== HSD17B10 3-hydroxyacyl-CoA dehydrogenase type-2, Bos taurus ==

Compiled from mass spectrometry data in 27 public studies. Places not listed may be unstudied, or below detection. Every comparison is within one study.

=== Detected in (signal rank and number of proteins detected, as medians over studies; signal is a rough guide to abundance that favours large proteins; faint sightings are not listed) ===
* liver — #5 of 720 (1 study)
* kidney — #180 of 5200 (1 study)
* rumen wall — #91 of 560 (1 study)
* submandibular gland — #240 of 3100 (1 study)
* corpus luteum — #190 of 1700 (1 study)
* sperm — #240 of 1700 (3 studies, 170 to 260)
* 4-6 cell embryo — #250 of 1600 (1 study)
* 8-12 cell embryo — #250 of 1600 (1 study)
* testis — #470 of 4400 (1 study)
* blastocyst — #410 of 2200 (2 studies, 200 to 620)
* cumulus cells — #430 of 2100 (1 study)
* cerebral cortex — #330 of 1200 (1 study)
* oocytes — #290 of 840 (1 study)
* rumen epithelium — #620 of 3000 (1 study)
* embryo — #480 of 1700 (1 study)
* myoblasts — #850 of 4800 (1 study)
* longissimus thoracis muscle — #320 of 600 (1 study)
* anterior pituitary — #840 of 3800 (1 study)
* granulosa cells — #920 of 4100 (1 study)
* arcuate nucleus — #950 of 4300 (1 study)
* milk somatic cells — #610 of 1500 (1 study)
* endometrial epithelial cells — #640 of 1700 (1 study)
* skeletal muscle — #490 of 940 (1 study)
* MDBK cells (Bos taurus with Caprine alphaherpesvirus 1) — #1100 of 3100 (1 study)
* MDBK cells — #1100 of 3100 (1 study)

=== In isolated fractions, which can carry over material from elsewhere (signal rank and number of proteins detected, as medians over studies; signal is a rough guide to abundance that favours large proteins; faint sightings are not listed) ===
* heart, mitochondria — #140 of 3500 (1 study)
* liver, membranes — #230 of 1000 (1 study)
* oviduct, decellularized extracellular matrix — #490 of 2500 (1 study)
* endometrium, decellularized extracellular matrix — #510 of 1900 (1 study)
* ovarian medulla, decellularized extracellular matrix — #660 of 2200 (1 study)

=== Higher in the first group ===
* estrous cycle day 8-12 vs day 5-7 — corpus luteum of German Fleckvieh dairy cows — 2.2x (n=8)